Procollagen-lysine,2-oxoglutarate 5-dioxygenase 2 (PLOD2) in Homo sapiens (entries 1 to 283 of 851)

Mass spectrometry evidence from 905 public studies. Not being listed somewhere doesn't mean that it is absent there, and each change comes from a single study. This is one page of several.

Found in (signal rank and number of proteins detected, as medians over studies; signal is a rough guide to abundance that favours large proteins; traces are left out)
DKFZ-BT66 cells; no. 38 of 5700 (1 study)
astrocytes (Homo sapiens with Severe acute respiratory syndrome coronavirus 2); no. 47 of 5600 (1 study)
astrocytes (Homo sapiens with Human immunodeficiency virus 1 with Severe acute respiratory syndrome coronavirus 2); no. 52 of 5600 (1 study)
LN-18 cells; no. 36 of 2300 (1 study)
anterior lens capsule; no. 61 of 5500 (1 study)
bone marrow-derived mesenchymal stromal cells; no. 27 of 650 (1 study)
granulosa cells; no. 84 of 4000 (4 studies, 45 to 160)
placenta barrier model; no. 110 of 7000 (1 study)
choroid plexus organoids; no. 110 of 6300 (1 study)
gingival epithelial cells; no. 52 of 1100 (1 study)
pericytes; no. 140 of 6500 (1 study)
DKFZ-BT40 cells; no. 130 of 5600 (1 study)
cholangiocytes; no. 150 of 7500 (1 study)
SaOS-2 cells; no. 150 of 7000 (1 study)
pericytes (Homo sapiens with Human immunodeficiency virus 1 with Severe acute respiratory syndrome coronavirus 2); no. 150 of 6500 (1 study)
pericytes (Homo sapiens with Severe acute respiratory syndrome coronavirus 2); no. 160 of 6500 (1 study)
coronary artery smooth muscle cells; no. 130 of 3800 (1 study)
myoblasts (Homo sapiens with Zika virus); no. 120 of 3300 (1 study)
mesenchymal stem cells; no. 150 of 4800 (4 studies, 65 to 330)
HMC3 cells; no. 200 of 8100 (2 studies, 100 to 300)
fibroblasts (Homo sapiens with Human betaherpesvirus 5); no. 190 of 6900 (1 study)
bone marrow mesenchymal stem cells; no. 150 of 4000 (3 studies, 31 to 280)
trophectoderm stem cells; no. 130 of 3000 (1 study)
myoblasts; no. 120 of 2700 (2 studies, 110 to 130)
HBLAK cells; no. 120 of 2400 (1 study)
kidney tubular epithelial cells; no. 240 of 9200 (1 study)
HLE-B3 cells; no. 170 of 4600 (1 study)
BJ fibroblasts; no. 130 of 2500 (1 study)
bone marrow mesenchymal stromal cells; no. 200 of 4800 (2 studies, 150 to 240)
hepatic stellate cells; no. 240 of 6400 (1 study)
bone marrow stromal stem cells; no. 180 of 3700 (1 study)
HFFF-TERT fibroblasts (Homo sapiens with human cytomegalovirus); no. 240 of 5800 (1 study)
ARPE-19 cells; no. 260 of 6600 (2 studies, 88 to 430)
iPSC-derived cardioids; no. 220 of 4600 (1 study)
cardiac fibroblasts; no. 180 of 3200 (2 studies, 170 to 200)
proximal tubular epithelial cells; no. 260 of 6400 (1 study)
pleura; no. 260 of 5500 (1 study)
HSMM-C3 cells; no. 220 of 4100 (1 study)
Patu-T cells; no. 190 of 2800 (1 study)
OKF6/TERT1 cells; no. 240 of 4100 (1 study)
hTERT RPE-1 cells; no. 320 of 7100 (3 studies, 290 to 600)
myospheres; no. 190 of 2500 (1 study)
mammary epithelial and breast cancer cell lines; no. 250 of 4300 (1 study)
blood outgrowth endothelial cells; no. 350 of 8300 (1 study)
HFFF-TERT fibroblasts (Homo sapiens with Vaccinia virus); no. 320 of 6900 (2 studies, 210 to 430)
bone marrow stromal cells; no. 210 of 2800 (2 studies, 99 to 310)
fibroblasts (Homo sapiens with Murine respirovirus); no. 340 of 7300 (1 study)
CuFi-5 cells; no. 240 of 3700 (1 study)
dental pulp stem cells; no. 260 of 4400 (1 study)
skeletal muscle myotubes; no. 240 of 3400 (2 studies, 170 to 300)
A549 cells (Homo sapiens with Human adenovirus C serotype 5); no. 300 of 5600 (1 study)
AC16 cells; no. 330 of 6500 (2 studies, 290 to 360)
Hs 578T cells; no. 310 of 5600 (2 studies, 290 to 330)
cultured breast cell line; no. 340 of 6900 (1 study)
internal thoracic artery endothelial cells; no. 230 of 3000 (1 study)
PEO1 cells; no. 340 of 6300 (1 study)
EA.hy926 cells; no. 390 of 7900 (2 studies, 190 to 590)
WPMY-1 cells; no. 250 of 3100 (1 study)
HFFF-TERT fibroblasts; no. 380 of 6900 (2 studies, 290 to 460)
H226 cells; no. 260 of 3100 (1 study)
cartilage chondrocytes; no. 250 of 3100 (1 study)
luminal progenitor cells; no. 350 of 5800 (1 study)
HUVEC; no. 360 of 6000 (7 studies, 100 to 980)
renal proximal tubular epithelial cells (Homo sapiens with BK polyomavirus); no. 410 of 7500 (1 study)
3D bone model; no. 270 of 3300 (1 study)
Hs68 cells; no. 160 of 1200 (1 study)
prostate cancer organoids; no. 410 of 7100 (1 study)
neuroblastoma cells; no. 140 of 800 (1 study)
dermal lymphatic endothelial cells; no. 330 of 4600 (1 study)
OECM-1 cells; no. 400 of 6700 (1 study)
lentoid bodies; no. 460 of 8700 (1 study)
renal proximal tubular epithelial cells; no. 430 of 7500 (1 study)
UM-UC-3 cells; no. 320 of 4100 (2 studies, 260 to 380)
myotubes; no. 250 of 2500 (3 studies, 110 to 570)
fibroblasts; no. 390 of 5700 (6 studies, 130 to 1500)
HFF-1 cells (Homo sapiens with Human betaherpesvirus 5); no. 370 of 5100 (1 study)
HepAD38 cells; no. 350 of 4400 (1 study)
bronchial epithelial cells (Homo sapiens with Severe acute respiratory syndrome coronavirus 2); no. 400 of 5400 (1 study)
valve interstitial cells; no. 470 of 7600 (1 study)
bladder cancer cell lines; no. 380 of 4900 (1 study)
bone marrow mesenchymal progenitor cells; no. 330 of 3500 (1 study)
BEAS-2B cells; no. 400 of 5100 (2 studies, 310 to 500)
HFFF2 cells; no. 460 of 6700 (1 study)
SNU-423 cells; no. 470 of 6600 (1 study)
brain endothelial cells; no. 530 of 8500 (1 study)
RCC4 cells; no. 460 of 6300 (1 study)
HK-2 cells (Homo sapiens with Severe acute respiratory syndrome coronavirus 2); no. 390 of 4300 (1 study)
Huh7 cells (Homo sapiens with SARS coronavirus); no. 470 of 6500 (1 study)
Huh7 cells (Homo sapiens with MERS coronavirus); no. 490 of 6900 (1 study)
SW1710 cells; no. 300 of 2500 (1 study)
PNT1A cells; no. 430 of 5300 (1 study)
HCC38 cells; no. 180 of 960 (1 study)
umbilical vein endothelial cells; no. 380 of 4100 (6 studies, 210 to 800)
liver endothelial cells; no. 550 of 8400 (1 study)
inner annulus fibrosus; no. 190 of 970 (1 study)
NP/inner annulus fibrosus; no. 190 of 990 (1 study)
brain microvascular endothelial cells; no. 430 of 4900 (5 studies, 330 to 610)
nucleus pulposus; no. 180 of 830 (1 study)
T24 cells; no. 340 of 3000 (3 studies, 140 to 480)
MRC-5 cells (Homo sapiens with Simian adenovirus Y25 with Severe acute respiratory syndrome coronavirus 2); no. 480 of 5900 (1 study)
N/TERT-1 keratinocytes; no. 520 of 6900 (1 study)
A549-hACE2 cells; no. 520 of 6700 (1 study)
foreskin fibroblasts; no. 450 of 4900 (2 studies, 200 to 700)
BJ-5ta cells; no. 510 of 6400 (1 study)
kidney endothelial cells; no. 590 of 8500 (1 study)
cancer-associated fibroblasts; no. 530 of 6700 (2 studies, 61 to 1000)
urothelial tumor cells; no. 400 of 3700 (1 study)
maternal-fetal contact region; no. 230 of 1200 (1 study)
astrocytes; no. 410 of 4000 (3 studies, 47 to 580)
bronchial epithelial cells (Homo sapiens with Severe acute respiratory syndrome-related coronavirus); no. 480 of 5400 (1 study)
coronary artery endothelial cells; no. 410 of 3900 (4 studies, 140 to 990)
A-498 cells; no. 480 of 5300 (2 studies, 180 to 780)
outer annulus fibrosus; no. 260 of 1500 (1 study)
lung endothelial cells; no. 620 of 8500 (1 study)
A549 cells (Homo sapiens with Influenza B virus); no. 490 of 5300 (1 study)
intracellular in epithelial cells (Pseudomonas aeruginosa with Homo sapiens); no. 440 of 4200 (1 study)
articular chondrocytes; no. 430 of 4000 (2 studies, 370 to 490)
C-28/I2 cells; no. 420 of 3800 (1 study)
HFFF-TERT fibroblasts (Homo sapiens with Human betaherpesvirus 5); no. 580 of 7000 (2 studies, 440 to 710)
osteoblasts; no. 580 of 7100 (1 study)
hTERT-BJ-5ta fibroblasts; no. 330 of 2300 (1 study)
A549-hACE2 cells (Homo sapiens with Severe acute respiratory syndrome coronavirus 2); no. 580 of 6700 (1 study)
NCH82 cells; no. 360 of 2600 (1 study)
endometrial organoids; no. 230 of 1100 (1 study)
N/TERT keratinocytes; no. 490 of 4700 (1 study)
cytotrophoblast progenitor cells; no. 390 of 2900 (1 study)
endothelial cells; no. 380 of 2700 (2 studies, 300 to 450)
RD cells; no. 640 of 7700 (2 studies, 470 to 820)
KGN cells; no. 470 of 4100 (3 studies, 400 to 780)
RPE1 cells; no. 400 of 3000 (6 studies, 140 to 710)
MO3.13 cells; no. 320 of 1800 (4 studies, 190 to 1200)
1BR3-hTERT cells; no. 650 of 7400 (1 study)
giant cell tumor of bone cells; no. 640 of 7000 (1 study)
HFFF2 cells (Homo sapiens with Human betaherpesvirus 5); no. 630 of 6800 (1 study)
Panc-1 cells; no. 560 of 5300 (9 studies, middle half 210 to 720)
SNU-387 cells; no. 620 of 6300 (2 studies, 370 to 860)
pancreatic stellate cells; no. 410 of 2800 (2 studies, 370 to 440)
RD cells (Homo sapiens with Enterovirus A71); no. 400 of 2600 (1 study)
UMRC-2 cells; no. 390 of 2400 (1 study)
amnion; no. 370 of 2100 (1 study)
AC16 cells (Homo sapiens with Severe acute respiratory syndrome coronavirus 2); no. 530 of 4400 (1 study)
U251 cells; no. 590 of 5400 (3 studies, 330 to 1700)
DU145 cells; no. 640 of 6200 (2 studies, 600 to 690)
MRC-5 cells; no. 480 of 3500 (3 studies, 150 to 690)
cardiac endothelial cells; no. 760 of 8400 (1 study)
NCI-H838 cells; no. 460 of 3100 (1 study)
VM-Cub-1 cells; no. 410 of 2400 (1 study)
podocytes; no. 440 of 2700 (2 studies, 400 to 470)
gingival fibroblasts (Homo sapiens with Human alphaherpesvirus 1); no. 610 of 5200 (1 study)
intestinal organoid monolayers (Homo sapiens with microbial community); no. 680 of 6300 (1 study)
A549 cells; no. 680 of 6200 (31 studies, middle half 600 to 880)
GAMG cells; no. 720 of 7000 (2 studies, 710 to 740)
ES-2 cells; no. 630 of 4800 (1 study)
HBEC3-KT cells; no. 610 of 4600 (1 study)
mesangial cells; no. 750 of 6800 (1 study)
U-87 MG cells; no. 650 of 5200 (4 studies, 480 to 1500)
limbal epithelial stem cells; no. 580 of 4100 (1 study)
ERα-CALUX cells; no. 630 of 4700 (1 study)
embryo; no. 320 of 1200 (1 study)
urothelial tumoroids; no. 570 of 3800 (1 study)
adipose-derived stem cells; no. 510 of 3100 (1 study)
retinal pigment epithelium; no. 780 of 7100 (1 study)
KYSE-270 cells; no. 850 of 8300 (1 study)
liver sinusoidal endothelial cells; no. 780 of 6800 (1 study)
WI-38 cells; no. 480 of 2500 (1 study)
aortic endothelial cells; no. 750 of 6100 (2 studies)
SK-HEP-1 cells; no. 580 of 3600 (1 study)
786-O cells; no. 320 of 1100 (4 studies, 25 to 460)
HPNE cells; no. 680 of 4900 (1 study)
MDA-MB-435 cells; no. 440 of 2000 (1 study)
HMEC-1 cells; no. 560 of 3300 (1 study)
endometrial stromal cells; no. 350 of 1300 (1 study)
NCI-H1650 cells; no. 560 of 3300 (1 study)
intestinal epithelial cell monolayers; no. 720 of 5500 (1 study)
HFF cells infected with parasites (Toxoplasma gondii with Homo sapiens); no. 620 of 4000 (1 study)
BT-549 cells; no. 770 of 5900 (4 studies, 500 to 900)
cervical squamous cell carcinoma cells; no. 800 of 6300 (1 study)
MD55A3 cells; no. 880 of 7700 (1 study)
Caki-2 cells; no. 460 of 2100 (2 studies, 380 to 540)
A549 cells (Homo sapiens with Simian adenovirus Y25 with Severe acute respiratory syndrome coronavirus 2); no. 810 of 6400 (1 study)
glioblastoma stem cells; no. 550 of 2900 (2 studies, 310 to 780)
decidua; no. 440 of 1900 (1 study)
A549 cells (Homo sapiens with Influenza A virus); no. 850 of 7100 (4 studies, 600 to 1500)
RH36 cells; no. 670 of 4300 (1 study)
QH cells; no. 620 of 3500 (1 study)
tumor pericytes; no. 780 of 5600 (1 study)
TIG-3 cells; no. 860 of 6700 (1 study)
dermal fibroblasts; no. 790 of 5300 (10 studies, middle half 560 to 1100)
H441 cells; no. 940 of 7600 (3 studies, 900 to 1100)
hCMEC/D3 cells; no. 810 of 5500 (2 studies, 670 to 950)
MDA-MB-231-LM2 cells; no. 820 of 5600 (1 study)
SF188 cells; no. 580 of 2800 (1 study)
NCI-H1568 cells; no. 930 of 7200 (1 study)
H4 cells; no. 790 of 5100 (1 study)
HT-1080 cells; no. 800 of 5000 (5 studies, 240 to 1800)
iPSC-derived cardiac cells; no. 940 of 6800 (1 study)
prostate tumor orthograft (Homo sapiens with Mus musculus); no. 630 of 3000 (1 study)
pancreatic cancer cells; no. 840 of 5100 (2 studies, 790 to 890)
endothelial colony forming cells; no. 1100 of 8300 (1 study)
NCI-H660 cells; no. 1200 of 9500 (1 study)
1321N1 cells; no. 1200 of 11000 (1 study)
A549 cells (Homo sapiens with Severe acute respiratory syndrome coronavirus 2); no. 770 of 4100 (4 studies, 560 to 1600)
glioblastoma cells; no. 970 of 6400 (5 studies, 120 to 2100)
osteosarcoma cells; no. 1000 of 7100 (1 study)
fibroblasts (Homo sapiens with human cytomegalovirus); no. 1000 of 6600 (1 study)
PANC-1 and stellate cell co-culture; no. 580 of 2200 (1 study)
synovial fibroblasts; no. 790 of 4100 (2 studies, 720 to 860)
ECRF24 cells; no. 720 of 3300 (1 study)
HFE cells; no. 510 of 1700 (1 study)
SGBS preadipocytes; no. 640 of 2600 (1 study)
HepG2 cells; no. 990 of 6000 (20 studies, middle half 800 to 1600)
cerebral organoids; no. 1100 of 6800 (5 studies, 980 to 2400)
colorectal cancer organoids; no. 1000 of 6400 (1 study)
HFF-1 cells (Homo sapiens with Monkeypox virus); no. 730 of 3000 (1 study)
bronchial epithelial cells; no. 810 of 3700 (3 studies, 470 to 1100)
chorionic villi; no. 520 of 1500 (1 study)
kidney organoids; no. 830 of 3800 (2 studies, 740 to 920)
meibomian gland carcinoma cells; no. 820 of 3800 (1 study)
stem cell-derived cardiomyocyte aggregates; no. 860 of 4000 (1 study)
metastatic pancreatic ductal adenocarcinoma tumor; no. 1200 of 7000 (1 study)
HFE145 cells; no. 680 of 2400 (1 study)
LX-2 cells; no. 1200 of 7300 (2 studies, 740 to 1600)
urothelial cells; no. 1200 of 7500 (1 study)
LP-1 cells; no. 1300 of 8100 (1 study)
MCF10A cells; no. 950 of 4500 (10 studies, middle half 660 to 1100)
aortic smooth muscle cells; no. 1000 of 5300 (1 study)
Hep3B2.1-7 cells; no. 1200 of 6600 (1 study)
DAOY cells; no. 1100 of 5900 (2 studies)
glioma stem cells; no. 1200 of 7000 (3 studies, 960 to 1400)
epithelial cells; no. 770 of 2900 (1 study)
NCI-H2030 cells; no. 1200 of 6500 (2 studies, 630 to 1700)
cortex-derived Silk-Ovarioids; no. 350 of 580 (1 study)
medulla-derived Silk-Ovarioids; no. 360 of 580 (1 study)
enteroids; no. 1200 of 6300 (1 study)
adipocytes; no. 920 of 3700 (2 studies, 440 to 1400)
Calu-3 cells; no. 1300 of 7400 (2 studies, 1100 to 1500)
saliva; no. 490 of 1000 (1 study)
PSN1 cells; no. 1500 of 8900 (1 study)
U2OS cells; no. 1100 of 5000 (19 studies, middle half 520 to 1600)
HFF-1 cells; no. 1100 of 4700 (4 studies, 660 to 1600)
urothelial cells (Homo sapiens with BK polyomavirus); no. 1300 of 7500 (1 study)
OVCAR-8 cells; no. 1200 of 6000 (3 studies, 9 to 2900)
iPSC-derived skeletal muscle cells; no. 530 of 1200 (1 study)
BPH1 cells; no. 630 of 1600 (1 study)
Calu-3 cells (Homo sapiens with Severe acute respiratory syndrome coronavirus 2); no. 1400 of 7400 (4 studies, 450 to 1700)
Huh7 cells; no. 1300 of 7000 (12 studies, middle half 620 to 1500)
low-grade serous ovarian carcinoma cell lines; no. 1200 of 5500 (1 study)
pancreatic ductal adenocarcinoma xenograft (Homo sapiens with Mus musculus); no. 860 of 2800 (1 study)
iPSC-derived astrocytes; no. 1400 of 6800 (4 studies, 390 to 2000)
SK-MEL-28 cells; no. 1400 of 7000 (2 studies, 1200 to 1600)
NCI-H1975 cells; no. 1200 of 5500 (2 studies, 1200 to 1300)
RPTEC/TERT1 cells; no. 960 of 3300 (2 studies, 820 to 1100)
liver microtissues; no. 620 of 1300 (1 study)
lung tumor; no. 1200 of 4700 (5 studies, 890 to 1700)
iPSC-derived midbrain progenitor cells; no. 1400 of 6700 (1 study)
PC-3 cells; no. 1400 of 6400 (9 studies, middle half 910 to 2300)
OVCAR-3 cells; no. 1600 of 8700 (2 studies, 1600 to 1700)
keratinocytes; no. 1100 of 4200 (3 studies, 550 to 1500)
iPSC-derived astrocytes (Homo sapiens with JC polyomavirus); no. 1500 of 7600 (1 study)
BxPC-3 cells; no. 860 of 2400 (1 study)
SW1463 cells; no. 1700 of 8600 (1 study)
A549-ACE2 cells (Homo sapiens with Severe acute respiratory syndrome-related coronavirus); no. 1400 of 5700 (1 study)
skin fibroblasts; no. 1100 of 3800 (9 studies, middle half 820 to 1500)
SU.86.86 cells; no. 1700 of 7900 (1 study)
IMR-90 cells; no. 1600 of 7500 (1 study)
iPSC-derived endothelial cells; no. 1600 of 6700 (1 study)
gastric cancer cell lines; no. 1700 of 7500 (1 study)
liver spheroids; no. 1200 of 3700 (2 studies, 910 to 1400)
dermal microvascular endothelial cells; no. 1600 of 6700 (2 studies, 280 to 2900)
SCC-25 cells; no. 1100 of 3300 (1 study)
carotid artery; no. 920 of 2200 (1 study)
A1847 cells; no. 1300 of 4400 (1 study)
Caco-2 cells (Homo sapiens with Severe acute respiratory syndrome coronavirus 2); no. 1600 of 6300 (2 studies, 1100 to 2000)
MDA-MB-231 cells; no. 1400 of 4700 (35 studies, middle half 1000 to 1700)
lung; no. 1700 of 6700 (4 studies, 1300 to 4100)
pancreatic tumor; no. 1500 of 5100 (4 studies, 1000 to 1800)
A549-ACE2 cells (Homo sapiens with Severe acute respiratory syndrome coronavirus 2); no. 1500 of 5700 (3 studies, 790 to 2000)
iPSC-derived cardiomyocytes; no. 1600 of 6100 (6 studies, 770 to 3800)
HCC827 cells; no. 1400 of 4500 (2 studies, 380 to 2400)
SW1990 cells; no. 1800 of 7000 (1 study)
liver metastasis; no. 1800 of 7000 (1 study)
amniotic fluid cells; no. 880 of 1800 (3 studies, 390 to 890)
cultured adipocytes; no. 1600 of 6000 (1 study)